# Whole-cell proteome of wild-type human HAP1 cells (rows 1–344 of 7570)

HAP1 is a near-haploid human cell line derived from the chronic myeloid leukaemia line KBM-7, widely used for genetic screens. These are unmodified cells that express no TurboID biotin ligase. They served as a no-enzyme baseline in a study comparing control strategies for TurboID proximity labelling.

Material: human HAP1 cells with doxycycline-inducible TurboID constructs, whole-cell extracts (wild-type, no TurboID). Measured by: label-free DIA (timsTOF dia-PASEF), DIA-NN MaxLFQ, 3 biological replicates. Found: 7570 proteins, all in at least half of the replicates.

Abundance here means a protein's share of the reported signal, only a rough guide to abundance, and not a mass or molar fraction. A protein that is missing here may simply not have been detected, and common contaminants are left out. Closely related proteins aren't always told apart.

GAPDH (Glyceraldehyde-3-phosphate dehydrogenase) [P04406]	5800 ppm
HSPA8 (Heat shock cognate 71 kDa protein) [P11142]	5700 ppm
TUBB (Tubulin beta chain) [P07437]	5600 ppm
H2BC15 (Histone H2B type 1-N) [Q99877]	5300 ppm
EEF2 (Elongation factor 2) [P13639]	5000 ppm
PKM (Pyruvate kinase PKM) [P14618]	4800 ppm
PFN1 (Profilin-1) [P07737]	4600 ppm
ENO1 (Alpha-enolase) [P06733]	4500 ppm
RPLP2 (Large ribosomal subunit protein P2) [P05387]	4300 ppm
LDHA (L-lactate dehydrogenase A chain) [P00338]	4200 ppm
PRDX1 (Peroxiredoxin-1) [Q06830]	4200 ppm
RPLP1 (Large ribosomal subunit protein P1) [P05386]	4100 ppm
PPIA (Peptidyl-prolyl cis-trans isomerase A) [P62937]	4000 ppm
HSP90AB1 (Heat shock protein HSP 90-beta) [P08238]	4000 ppm
NPM1 (Nucleophosmin) [P06748]	3800 ppm
RAN (GTP-binding nuclear protein Ran) [P62826]	3700 ppm
RPS16 (Small ribosomal subunit protein uS9) [P62249]	3700 ppm
LDHB (L-lactate dehydrogenase B chain) [P07195]	3600 ppm
EEF1A1 (Elongation factor 1-alpha 1) [P68104]	3600 ppm
HNRNPK (Heterogeneous nuclear ribonucleoprotein K) [P61978]	3600 ppm
RPS3 (Small ribosomal subunit protein uS3) [P23396]	3500 ppm
TUBA4A (Tubulin alpha-4A chain) [P68366]	3500 ppm
PTMA (Prothymosin alpha) [P06454]	3500 ppm
NCL (Nucleolin) [P19338]	3400 ppm
H4C1 (Histone H4) [P62805]	3300 ppm
HNRNPA2B1 (Heterogeneous nuclear ribonucleoproteins A2/B1) [P22626]	3300 ppm
CFL1 (Cofilin-1) [P23528]	3300 ppm
RPS8 (Small ribosomal subunit protein eS8) [P62241]	3300 ppm
YWHAZ (14-3-3 protein zeta/delta) [P63104]	3200 ppm
HSPD1 (60 kDa heat shock protein, mitochondrial) [P10809]	3200 ppm
HSPE1 (10 kDa heat shock protein, mitochondrial) [P61604]	3200 ppm
EEF1G (Elongation factor 1-gamma) [P26641]	3100 ppm
RPL23A (Large ribosomal subunit protein uL23) [P62750]	3000 ppm
EEF1B2 (Elongation factor 1-beta) [P24534]	2900 ppm
RPS19 (Small ribosomal subunit protein eS19) [P39019]	2800 ppm
RPS25 (Small ribosomal subunit protein eS25) [P62851]	2800 ppm
RPL27A (Large ribosomal subunit protein uL15) [P46776]	2800 ppm
VIM (Vimentin) [P08670]	2700 ppm
PGK1 (Phosphoglycerate kinase 1) [P00558]	2700 ppm
GSTP1 (Glutathione S-transferase P) [P09211]	2700 ppm
HNRNPC (Heterogeneous nuclear ribonucleoproteins C1/C2) [P07910]	2600 ppm
PGAM1 (Phosphoglycerate mutase 1) [P18669]	2600 ppm
RPL11 (Large ribosomal subunit protein uL5) [P62913]	2500 ppm
HSP90AA1 (Heat shock protein HSP 90-alpha) [P07900]	2500 ppm
RPL31 (Large ribosomal subunit protein eL31) [P62899]	2500 ppm
MIF (Macrophage migration inhibitory factor) [P14174]	2500 ppm
RPL13 (Large ribosomal subunit protein eL13) [P26373]	2500 ppm
NME2 (Nucleoside diphosphate kinase B) [P22392]	2400 ppm
RPS3A (Small ribosomal subunit protein eS1) [P61247]	2400 ppm
HSPB1 (Heat shock protein beta-1) [P04792]	2300 ppm
CLTC (Clathrin heavy chain 1) [Q00610]	2300 ppm
RPL6 (Large ribosomal subunit protein eL6) [Q02878]	2300 ppm
YWHAE (14-3-3 protein epsilon) [P62258]	2300 ppm
RPL12 (Large ribosomal subunit protein uL11) [P30050]	2300 ppm
GDI2 (Rab GDP dissociation inhibitor beta) [P50395]	2200 ppm
HNRNPU (Heterogeneous nuclear ribonucleoprotein U) [Q00839]	2200 ppm
HNRNPM (Heterogeneous nuclear ribonucleoprotein M) [P52272]	2200 ppm
RPS18 (Small ribosomal subunit protein uS13) [P62269]	2200 ppm
TXN (Thioredoxin) [P10599]	2200 ppm
RPL4 (Large ribosomal subunit protein uL4) [P36578]	2200 ppm
PPIB (Peptidyl-prolyl cis-trans isomerase B) [P23284]	2200 ppm
HNRNPDL (Heterogeneous nuclear ribonucleoprotein D-like) [O14979]	2100 ppm
MDH2 (Malate dehydrogenase, mitochondrial) [P40926]	2100 ppm
RPL30 (Large ribosomal subunit protein eL30) [P62888]	2100 ppm
RPL7 (Large ribosomal subunit protein uL30) [P18124]	2100 ppm
CCT8 (T-complex protein 1 subunit theta) [P50990]	2100 ppm
TMSB4X (Thymosin beta-4) [P62328]	2000 ppm
TKT (Transketolase) [P29401]	2000 ppm
EEF1D (Elongation factor 1-delta) [P29692]	2000 ppm
CCT3 (T-complex protein 1 subunit gamma) [P49368]	2000 ppm
ANP32A (Acidic leucine-rich nuclear phosphoprotein 32 family member A) [P39687]	2000 ppm
ALDOA (Fructose-bisphosphate aldolase A) [P04075]	2000 ppm
RPS4X (Small ribosomal subunit protein eS4, X isoform) [P62701]	2000 ppm
STIP1 (Stress-induced-phosphoprotein 1) [P31948]	2000 ppm
RPS15 (Small ribosomal subunit protein uS19) [P62841]	2000 ppm
RPS10 (Small ribosomal subunit protein eS10) [P46783]	1900 ppm
KPNA2 (Importin subunit alpha-1) [P52292]	1900 ppm
RPL27 (Large ribosomal subunit protein eL27) [P61353]	1900 ppm
GPI (Glucose-6-phosphate isomerase) [P06744]	1900 ppm
CCT6A (T-complex protein 1 subunit zeta) [P40227]	1900 ppm
PCBP1 (Poly(rC)-binding protein 1) [Q15365]	1900 ppm
RPL3 (Large ribosomal subunit protein uL3) [P39023]	1900 ppm
ATP5F1A (ATP synthase F(1) complex subunit alpha, mitochondrial) [P25705]	1900 ppm
RPS9 (Small ribosomal subunit protein uS4) [P46781]	1900 ppm
RPL23 (Large ribosomal subunit protein uL14) [P62829]	1900 ppm
RACK1 (Small ribosomal subunit protein RACK1) [P63244]	1800 ppm
ATP5F1B (ATP synthase F(1) complex subunit beta, mitochondrial) [P06576]	1800 ppm
RPS6 (Small ribosomal subunit protein eS6) [P62753]	1800 ppm
KPNB1 (Importin subunit beta-1) [Q14974]	1800 ppm
AHCY (Adenosylhomocysteinase) [P23526]	1800 ppm
HSP90B1 (Endoplasmin) [P14625]	1800 ppm
XRCC6 (X-ray repair cross-complementing protein 6) [P12956]	1700 ppm
RPL9 (Large ribosomal subunit protein uL6) [P32969]	1700 ppm
YWHAQ (14-3-3 protein theta) [P27348]	1700 ppm
RPS7 (Small ribosomal subunit protein eS7) [P62081]	1700 ppm
RPL35 (Large ribosomal subunit protein uL29) [P42766]	1700 ppm
RPL7A (Large ribosomal subunit protein eL8) [P62424]	1700 ppm
SFPQ (Splicing factor, proline- and glutamine-rich) [P23246]	1700 ppm
UCHL1 (Ubiquitin carboxyl-terminal hydrolase isozyme L1) [P09936]	1700 ppm
HSPA5 (Endoplasmic reticulum chaperone BiP) [P11021]	1600 ppm
RPS2 (Small ribosomal subunit protein uS5) [P15880]	1600 ppm
RPS12 (Small ribosomal subunit protein eS12) [P25398]	1600 ppm
ZC3H11A (Zinc finger CCCH domain-containing protein 11A) [O75152]	1600 ppm
NONO (Non-POU domain-containing octamer-binding protein) [Q15233]	1600 ppm
CLIC1 (Chloride intracellular channel protein 1) [O00299]	1600 ppm
RPS20 (Small ribosomal subunit protein uS10) [P60866]	1600 ppm
EIF4A1 (Eukaryotic initiation factor 4A-I) [P60842]	1600 ppm
DDX5 (Probable ATP-dependent RNA helicase DDX5) [P17844]	1600 ppm
RPL28 (Large ribosomal subunit protein eL28) [P46779]	1600 ppm
RPL19 (Large ribosomal subunit protein eL19) [P84098]	1600 ppm
RPL18 (Large ribosomal subunit protein eL18) [Q07020]	1600 ppm
RBM3 (RNA-binding protein 3) [P98179]	1600 ppm
FLNA (Filamin-A) [P21333]	1600 ppm
XRCC5 (X-ray repair cross-complementing protein 5) [P13010]	1600 ppm
PCBP2 (Poly(rC)-binding protein 2) [Q15366]	1500 ppm
RPL24 (Large ribosomal subunit protein eL24) [P83731]	1500 ppm
CKB (Creatine kinase B-type) [P12277]	1500 ppm
ANXA2 (Annexin A2) [P07355]	1500 ppm
TCP1 (T-complex protein 1 subunit alpha) [P17987]	1500 ppm
P4HB (Protein disulfide-isomerase) [P07237]	1500 ppm
MCM2 (DNA replication licensing factor MCM2) [P49736]	1500 ppm
TPM1 (Tropomyosin alpha-1 chain) [P09493]	1500 ppm
NAP1L1 (Nucleosome assembly protein 1-like 1) [P55209]	1500 ppm
RPL22 (Large ribosomal subunit protein eL22) [P35268]	1500 ppm
RPS13 (Small ribosomal subunit protein uS15) [P62277]	1500 ppm
PDIA3 (Protein disulfide-isomerase A3) [P30101]	1500 ppm
CCT4 (T-complex protein 1 subunit delta) [P50991]	1500 ppm
RPL38 (Large ribosomal subunit protein eL38) [P63173]	1500 ppm
PRMT1 (Protein arginine N-methyltransferase 1) [Q99873]	1400 ppm
YBX1 (Y-box-binding protein 1) [P67809]	1400 ppm
RPS21 (Small ribosomal subunit protein eS21) [P63220]	1400 ppm
RPS28 (Small ribosomal subunit protein eS28) [P62857]	1400 ppm
HSPA9 (Stress-70 protein, mitochondrial) [P38646]	1400 ppm
RPL14 (Large ribosomal subunit protein eL14) [P50914]	1400 ppm
ANP32B (Acidic leucine-rich nuclear phosphoprotein 32 family member B) [Q92688]	1400 ppm
RPL15 (Large ribosomal subunit protein eL15) [P61313]	1400 ppm
HNRNPD (Heterogeneous nuclear ribonucleoprotein D0) [Q14103]	1400 ppm
TUBB4A (Tubulin beta-4A chain) [P04350]	1400 ppm
SNRPE (Small nuclear ribonucleoprotein E) [P62304]	1300 ppm
EEF1A2 (Elongation factor 1-alpha 2) [Q05639]	1300 ppm
RPS11 (Small ribosomal subunit protein uS17) [P62280]	1300 ppm
CCT2 (T-complex protein 1 subunit beta) [P78371]	1300 ppm
DDX3X (ATP-dependent RNA helicase DDX3X) [O00571]	1300 ppm
CS (Citrate synthase, mitochondrial) [O75390]	1300 ppm
RPLP0 (Large ribosomal subunit protein uL10) [P05388]	1300 ppm
PRDX6 (Peroxiredoxin-6) [P30041]	1300 ppm
HNRNPA1 (Heterogeneous nuclear ribonucleoprotein A1) [P09651]	1300 ppm
RPL29 (Large ribosomal subunit protein eL29) [P47914]	1300 ppm
CALR (Calreticulin) [P27797]	1300 ppm
PRDX2 (Peroxiredoxin-2) [P32119]	1300 ppm
RPS24 (Small ribosomal subunit protein eS24) [P62847]	1300 ppm
SYNCRIP (Heterogeneous nuclear ribonucleoprotein Q) [O60506]	1300 ppm
RPL10A (Large ribosomal subunit protein uL1) [P62906]	1200 ppm
YWHAG (14-3-3 protein gamma) [P61981]	1200 ppm
RPS15A (Small ribosomal subunit protein uS8) [P62244]	1200 ppm
RPL34 (Large ribosomal subunit protein eL34) [P49207]	1200 ppm
ERH (Enhancer of rudimentary homolog) [P84090]	1200 ppm
RPL21 (Large ribosomal subunit protein eL21) [P46778]	1200 ppm
ILF3 (Interleukin enhancer-binding factor 3) [Q12906]	1200 ppm
HNRNPL (Heterogeneous nuclear ribonucleoprotein L) [P14866]	1200 ppm
UBA1 (Ubiquitin-like modifier-activating enzyme 1) [P22314]	1200 ppm
RPL17 (Large ribosomal subunit protein uL22) [P18621]	1200 ppm
CAP1 (Adenylyl cyclase-associated protein 1) [Q01518]	1200 ppm
PA2G4 (Proliferation-associated protein 2G4) [Q9UQ80]	1200 ppm
CCT5 (T-complex protein 1 subunit epsilon) [P48643]	1200 ppm
HSPH1 (Heat shock protein 105 kDa) [Q92598]	1200 ppm
TRAP1 (Heat shock protein 75 kDa, mitochondrial) [Q12931]	1200 ppm
FAU (Ubiquitin-like FUBI-ribosomal protein eS30 fusion protein) [P62861]	1200 ppm
SRSF3 (Serine/arginine-rich splicing factor 3) [P84103]	1200 ppm
RPL5 (Large ribosomal subunit protein uL18) [P46777]	1100 ppm
VCP (Transitional endoplasmic reticulum ATPase) [P55072]	1100 ppm
PRDX3 (Thioredoxin-dependent peroxide reductase, mitochondrial) [P30048]	1100 ppm
SOD1 (Superoxide dismutase [Cu-Zn]) [P00441]	1100 ppm
PTBP1 (Polypyrimidine tract-binding protein 1) [P26599]	1100 ppm
RANBP1 (Ran-specific GTPase-activating protein) [P43487]	1100 ppm
CCT7 (T-complex protein 1 subunit eta) [Q99832]	1100 ppm
MATR3 (Matrin-3) [P43243]	1100 ppm
PTGES3 (Prostaglandin E synthase 3) [Q15185]	1100 ppm
PEBP1 (Phosphatidylethanolamine-binding protein 1) [P30086]	1100 ppm
MYL6 (Myosin light polypeptide 6) [P60660]	1100 ppm
HNRNPH1 (Heterogeneous nuclear ribonucleoprotein H) [P31943]	1100 ppm
PAICS (Bifunctional phosphoribosylaminoimidazole carboxylase/phosphoribosylaminoimidazole succinocarboxamide synthetase) [P22234]	1100 ppm
RPL13A (Large ribosomal subunit protein uL13) [P40429]	1100 ppm
MTHFD1L (Monofunctional C1-tetrahydrofolate synthase, mitochondrial) [Q6UB35]	1100 ppm
PHB2 (Prohibitin-2) [Q99623]	1100 ppm
CENPE (Centromere-associated protein E) [Q02224]	1100 ppm
DHX9 (ATP-dependent RNA helicase A) [Q08211]	1100 ppm
PCNA (Proliferating cell nuclear antigen) [P12004]	1100 ppm
CTNNA1 (Catenin alpha-1) [P35221]	1100 ppm
MAP4 (Microtubule-associated protein 4) [P27816]	1100 ppm
PSMA4 (Proteasome subunit alpha type-4) [P25789]	1100 ppm
TRIM28 (Transcription intermediary factor 1-beta) [Q13263]	1100 ppm
TPI1 (Triosephosphate isomerase) [P60174]	1100 ppm
YWHAB (14-3-3 protein beta/alpha) [P31946]	1100 ppm
HNRNPR (Heterogeneous nuclear ribonucleoprotein R) [O43390]	1100 ppm
RPL10 (Large ribosomal subunit protein uL16) [P27635]	1100 ppm
IMPDH2 (Inosine-5'-monophosphate dehydrogenase 2) [P12268]	1100 ppm
NACA (Nascent polypeptide-associated complex subunit alpha, muscle-specific form) [E9PAV3]	1000 ppm
U2AF2 (Splicing factor U2AF 65 kDa subunit) [P26368]	1000 ppm
NME1 (Nucleoside diphosphate kinase A) [P15531]	1000 ppm
RPL8 (Large ribosomal subunit protein uL2) [P62917]	1000 ppm
ANXA5 (Annexin A5) [P08758]	1000 ppm
KHSRP (Far upstream element-binding protein 2) [Q92945]	1000 ppm
LMNB1 (Lamin-B1) [P20700]	1000 ppm
HNRNPF (Heterogeneous nuclear ribonucleoprotein F) [P52597]	1000 ppm
SNRPD3 (Small nuclear ribonucleoprotein Sm D3) [P62318]	1000 ppm
PABPC1 (Polyadenylate-binding protein 1) [P11940]	1000 ppm
CAPRIN1 (Caprin-1) [Q14444]	1000 ppm
FASN (Fatty acid synthase) [P49327]	980 ppm
TPT1 (Translationally-controlled tumor protein) [P13693]	980 ppm
RPS14 (Small ribosomal subunit protein uS11) [P62263]	980 ppm
EZR (Ezrin) [P15311]	970 ppm
PHGDH (D-3-phosphoglycerate dehydrogenase) [O43175]	950 ppm
ST13 (Hsc70-interacting protein) [P50502]	950 ppm
SERPINH1 (Serpin H1) [P50454]	940 ppm
PSMA7 (Proteasome subunit alpha type-7) [O14818]	920 ppm
LMNA (Prelamin-A/C) [P02545]	920 ppm
SRP14 (Signal recognition particle 14 kDa protein) [P37108]	910 ppm
BTF3 (Transcription factor BTF3) [P20290]	910 ppm
PDIA6 (Protein disulfide-isomerase A6) [Q15084]	900 ppm
ANXA6 (Annexin A6) [P08133]	890 ppm
KHDRBS1 (KH domain-containing, RNA-binding, signal transduction-associated protein 1) [Q07666]	880 ppm
PHB1 (Prohibitin 1) [P35232]	870 ppm
GLO1 (Lactoylglutathione lyase) [Q04760]	870 ppm
MYH9 (Myosin-9) [P35579]	870 ppm
SSB (Lupus La protein) [P05455]	870 ppm
SNRPD2 (Small nuclear ribonucleoprotein Sm D2) [P62316]	860 ppm
DDX21 (Nucleolar RNA helicase 2) [Q9NR30]	860 ppm
RUVBL1 (RuvB-like 1) [Q9Y265]	860 ppm
ATIC (Bifunctional purine biosynthesis protein ATIC) [P31939]	850 ppm
PARP1 (Poly [ADP-ribose] polymerase 1) [P09874]	850 ppm
PSMA6 (Proteasome subunit alpha type-6) [P60900]	850 ppm
ARHGDIA (Rho GDP-dissociation inhibitor 1) [P52565]	850 ppm
DDX42 (ATP-dependent RNA helicase DDX42) [Q86XP3]	850 ppm
VCL (Vinculin) [P18206]	850 ppm
ETFA (Electron transfer flavoprotein subunit alpha, mitochondrial) [P13804]	840 ppm
FKBP4 (Peptidyl-prolyl cis-trans isomerase FKBP4) [Q02790]	840 ppm
TALDO1 (Transaldolase) [P37837]	840 ppm
IPO5 (Importin-5) [O00410]	840 ppm
EIF3F (Eukaryotic translation initiation factor 3 subunit F) [O00303]	830 ppm
SRM (Spermidine synthase) [P19623]	820 ppm
MSN (Moesin) [P26038]	820 ppm
RAB33B (Ras-related protein Rab-33B) [Q9H082]	820 ppm
LSM5 (U6 snRNA-associated Sm-like protein LSm5) [Q9Y4Y9]	810 ppm
MDH1 (Malate dehydrogenase, cytoplasmic) [P40925]	810 ppm
RPL36 (Large ribosomal subunit protein eL36) [Q9Y3U8]	810 ppm
DDX6 (Probable ATP-dependent RNA helicase DDX6) [P26196]	810 ppm
SRSF1 (Serine/arginine-rich splicing factor 1) [Q07955]	800 ppm
STMN1 (Stathmin) [P16949]	790 ppm
VDAC1 (Non-selective voltage-gated ion channel VDAC1) [P21796]	790 ppm
PPP2R1A (Serine/threonine-protein phosphatase 2A 65 kDa regulatory subunit A alpha isoform) [P30153]	780 ppm
RBM15 (RNA-binding protein 15) [Q96T37]	780 ppm
HNRNPA0 (Heterogeneous nuclear ribonucleoprotein A0) [Q13151]	780 ppm
HNRNPAB (Heterogeneous nuclear ribonucleoprotein A/B) [Q99729]	780 ppm
HMGCS1 (Hydroxymethylglutaryl-CoA synthase, cytoplasmic) [Q01581]	770 ppm
PSMB1 (Proteasome subunit beta type-1) [P20618]	770 ppm
C1QBP (Complement component 1 Q subcomponent-binding protein, mitochondrial) [Q07021]	770 ppm
SRSF2 (Serine/arginine-rich splicing factor 2) [Q01130]	770 ppm
SUB1 (Activated RNA polymerase II transcriptional coactivator p15) [P53999]	760 ppm
TBCA (Tubulin-specific chaperone A) [O75347]	760 ppm
RPL32 (Large ribosomal subunit protein eL32) [P62910]	760 ppm
EWSR1 (RNA-binding protein EWS) [Q01844]	760 ppm
TAGLN2 (Transgelin-2) [P37802]	760 ppm
PPA1 (Inorganic pyrophosphatase) [Q15181]	760 ppm
ANXA1 (Annexin A1) [P04083]	750 ppm
SERBP1 (SERPINE1 mRNA-binding protein 1) [Q8NC51]	750 ppm
VDAC2 (Non-selective voltage-gated ion channel VDAC2) [P45880]	750 ppm
EIF4A3 (Eukaryotic initiation factor 4A-III) [P38919]	740 ppm
PARK7 (Parkinson disease protein 7) [Q99497]	740 ppm
RPS5 (Small ribosomal subunit protein uS7) [P46782]	740 ppm
HNRNPA3 (Heterogeneous nuclear ribonucleoprotein A3) [P51991]	730 ppm
HNRNPH3 (Heterogeneous nuclear ribonucleoprotein H3) [P31942]	730 ppm
DHX37 (Probable ATP-dependent RNA helicase DHX37) [Q8IY37]	730 ppm
ELAVL1 (ELAV-like protein 1) [Q15717]	720 ppm
FUS (RNA-binding protein FUS) [P35637]	720 ppm
G3BP1 (Ras GTPase-activating protein-binding protein 1) [Q13283]	720 ppm
ALYREF (THO complex subunit 4) [Q86V81]	720 ppm
RPL35A (Large ribosomal subunit protein eL33) [P18077]	720 ppm
ERP29 (Endoplasmic reticulum resident protein 29) [P30040]	710 ppm
PLEKHG1 (Pleckstrin homology domain-containing family G member 1) [Q9ULL1]	710 ppm
HSPA4 (Heat shock 70 kDa protein 4) [P34932]	700 ppm
IGF2BP1 (Insulin-like growth factor 2 mRNA-binding protein 1) [Q9NZI8]	700 ppm
RPS27 (Small ribosomal subunit protein eS27) [P42677]	700 ppm
FARSA (Phenylalanine--tRNA ligase alpha subunit) [Q9Y285]	700 ppm
PRPF4 (U4/U6 small nuclear ribonucleoprotein Prp4) [O43172]	700 ppm
RANGAP1 (Ran GTPase-activating protein 1) [P46060]	700 ppm
FSCN1 (Fascin) [Q16658]	700 ppm
SLC25A3 (Solute carrier family 25 member 3) [Q00325]	690 ppm
FUBP1 (Far upstream element-binding protein 1) [Q96AE4]	690 ppm
GNB1 (Guanine nucleotide-binding protein G(I)/G(S)/G(T) subunit beta-1) [P62873]	690 ppm
PSAT1 (Phosphoserine aminotransferase) [Q9Y617]	680 ppm
RPL18A (Large ribosomal subunit protein eL20) [Q02543]	680 ppm
MAP1B (Microtubule-associated protein 1B) [P46821]	670 ppm
PSMD11 (26S proteasome non-ATPase regulatory subunit 11) [O00231]	670 ppm
PSMB6 (Proteasome subunit beta type-6) [P28072]	670 ppm
EIF4G1 (Eukaryotic translation initiation factor 4 gamma 1) [Q04637]	670 ppm
PSAP (Prosaposin) [P07602]	670 ppm
EIF2S1 (Eukaryotic translation initiation factor 2 subunit 1) [P05198]	670 ppm
RBBP4 (Histone-binding protein RBBP4) [Q09028]	670 ppm
CAPZA1 (F-actin-capping protein subunit alpha-1) [P52907]	660 ppm
EIF3A (Eukaryotic translation initiation factor 3 subunit A) [Q14152]	660 ppm
EIF4H (Eukaryotic translation initiation factor 4H) [Q15056]	660 ppm
FDPS (Farnesyl pyrophosphate synthase) [P14324]	650 ppm
COPZ1 (Coatomer subunit zeta-1) [P61923]	640 ppm
NUDC (Nuclear migration protein nudC) [Q9Y266]	640 ppm
PSMC6 (26S proteasome regulatory subunit 10B) [P62333]	640 ppm
TUBA1C (Tubulin alpha-1C chain) [Q9BQE3]	630 ppm
AHNAK (Neuroblast differentiation-associated protein AHNAK) [Q09666]	630 ppm
COPS3 (COP9 signalosome complex subunit 3) [Q9UNS2]	630 ppm
BUB3 (Mitotic checkpoint protein BUB3) [O43684]	630 ppm
PRDX5 (Peroxiredoxin-5, mitochondrial) [P30044]	620 ppm
TUFM (Elongation factor Tu, mitochondrial) [P49411]	620 ppm
GART (Trifunctional purine biosynthetic protein adenosine-3) [P22102]	620 ppm
DDT (D-dopachrome decarboxylase) [P30046]	620 ppm
DNAJA1 (DnaJ homolog subfamily A member 1) [P31689]	620 ppm
EIF6 (Eukaryotic translation initiation factor 6) [P56537]	620 ppm
ILF2 (Interleukin enhancer-binding factor 2) [Q12905]	620 ppm
GNS (N-acetylglucosamine-6-sulfatase) [P15586]	610 ppm
SND1 (Staphylococcal nuclease domain-containing protein 1) [Q7KZF4]	610 ppm
PRKCSH (Glucosidase 2 subunit beta) [P14314]	610 ppm
RPA3 (Replication protein A 14 kDa subunit) [P35244]	610 ppm
DDX17 (Probable ATP-dependent RNA helicase DDX17) [Q92841]	610 ppm
ACAT1 (Acetyl-CoA acetyltransferase, mitochondrial) [P24752]	600 ppm
TPM4 (Tropomyosin alpha-4 chain) [P67936]	600 ppm
HPRT1 (Hypoxanthine-guanine phosphoribosyltransferase) [P00492]	600 ppm
DARS1 (Aspartate--tRNA ligase, cytoplasmic) [P14868]	590 ppm
TARDBP (TAR DNA-binding protein 43) [Q13148]	590 ppm
USP14 (Ubiquitin carboxyl-terminal hydrolase 14) [P54578]	590 ppm
PSMC5 (26S proteasome regulatory subunit 8) [P62195]	580 ppm
MCM7 (DNA replication licensing factor MCM7) [P33993]	580 ppm
NASP (Nuclear autoantigenic sperm protein) [P49321]	580 ppm
SRP9 (Signal recognition particle 9 kDa protein) [P49458]	580 ppm
PDCD5 (Programmed cell death protein 5) [O14737]	580 ppm
SEPTIN2 (Septin-2) [Q15019]	570 ppm
FARSB (Phenylalanine--tRNA ligase beta subunit) [Q9NSD9]	570 ppm
YWHAH (14-3-3 protein eta) [Q04917]	570 ppm
TFRC (Transferrin receptor protein 1) [P02786]	570 ppm
EIF3B (Eukaryotic translation initiation factor 3 subunit B) [P55884]	570 ppm
PRDX4 (Peroxiredoxin-4) [Q13162]	570 ppm
ATP5PO (ATP synthase peripheral stalk subunit OSCP, mitochondrial) [P48047]	570 ppm
NUTF2 (Nuclear transport factor 2) [P61970]	570 ppm
CSTB (Cystatin-B) [P04080]	570 ppm
CSE1L (Exportin-2) [P55060]	560 ppm
RSL1D1 (Ribosomal L1 domain-containing protein 1) [O76021]	560 ppm

The top of the list is made up of housekeeping proteins: glycolytic enzymes, HSPA8 and HSP90, tubulin, histones, translation elongation factors and ribosomal proteins, as expected for an unfractionated cell lysate.